ATP6V1C2 (V-type proton ATPase subunit C 2) in Homo sapiens

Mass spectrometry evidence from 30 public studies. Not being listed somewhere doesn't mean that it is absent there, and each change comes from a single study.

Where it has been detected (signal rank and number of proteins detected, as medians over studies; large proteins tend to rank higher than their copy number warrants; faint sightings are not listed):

  stratum corneum: #1100 of 3500 (1 study)
  organotypic epidermis: #2300 of 6700 (1 study)
  placenta barrier model: #2700 of 7000 (1 study)
  kidney tubules: #2300 of 5000 (1 study)
  kidney: #2400 of 5200 (2 studies, 2300 to 2400)
  epidermis of skin equivalent: #2000 of 3700 (1 study)
  skin: #2200 of 4100 (2 studies, 1100 to 3300)
  BeWo b30 cells: #2200 of 4000 (1 study)
  iPSC-derived retinal pigment epithelium: #3100 of 7600 (1 study)
  trophectoderm-like cells: #3300 of 8600 (1 study)
  trophoblast stem cells: #2700 of 5200 (2 studies, 2000 to 3400)
  skin organoid epidermis: #3400 of 7100 (1 study)
  cardiac organoids: #3500 of 6600 (1 study)
  kidney tubulointerstitium: #4100 of 6800 (1 study)
  MM.1S cells: #4500 of 7600 (2 studies, 4000 to 4900)
  22Rv1 cells: #4500 of 7300 (1 study)
  kidney cortex: #4200 of 6200 (1 study)
  GP2d cells: #4400 of 6700 (1 study)
  embryoid bodies: #5200 of 8900 (1 study)

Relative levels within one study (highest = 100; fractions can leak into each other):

  SUM185PE cells 100, HCC1599 cells 28, MDA-MB-468 cells 19, HCC1937 cells 15, down to MDA-MB-453 cells 9

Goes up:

  DZNep vs vehicle, SARS-CoV-2 infected [primary normal human bronchial epithelial cells (NHBE) grown in culture]: 1.7× (n=6)
  embryoid body differentiation vs undifferentiated stem cells [embryoid bodies differentiated from human HS980 embryonic stem cells vs human HS980 embryonic stem cells]: 3.9× (n=3)
  toxic epidermal necrolysis vs healthy skin [pan-cytokeratin-positive keratinocytes laser-microdissected from FFPE skin biopsies of people]: 2.5× (n=5)
  5 µM FRB44 vs untreated [patient-derived GNS166 glioma stem cells cultured as adherent neural stem cell cultures]: quantified only in FRB44 (n=4)
  5 µM FRB56 vs untreated [patient-derived GNS166 glioma stem cells cultured as adherent neural stem cell cultures]: quantified only in FRB56 (n=4)
  2% DMSO vs N2B27 medium without DMSO [human naive pluripotent stem cells differentiated in 2D culture toward trophectoderm]: 2.9×

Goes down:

  doxycycline-induced AFG3L2 E408Q vs uninduced (DMSO) [human HEK cells with inducible His-tagged AFG3L2]: 2.4× (n=5)
  doxycycline-induced SPG7 E409Q vs uninduced (DMSO) [human HEK cells with inducible His-tagged SPG7]: 2.6× (n=5)
  IFN-γ (24 h) vs no IFN-γ, both with PTP4A1 siRNA [human NCI-H1944 lung adenocarcinoma cells]: 1.3× (n=3)
  IFN-γ (48 h) vs no IFN-γ, both with PTP4A1 siRNA [human NCI-H1944 lung adenocarcinoma cells]: 1.5× (n=3)
  48 h after enzymatic dissociation vs undissociated monolayer [human induced pluripotent stem cell-derived retinal pigment epithelium monolayers]: 1.4× (n=3)

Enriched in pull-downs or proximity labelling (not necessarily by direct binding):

  Sid bait pull-down vs resin without bait, untreated cells [Sid-bait resin pull-downs from human cultured cells]: 12× (n=3)
  Sid bait pull-down vs resin without bait, monensin-treated cells [Sid-bait resin pull-downs from human cultured cells]: quantified only in monensin, Sid (n=3)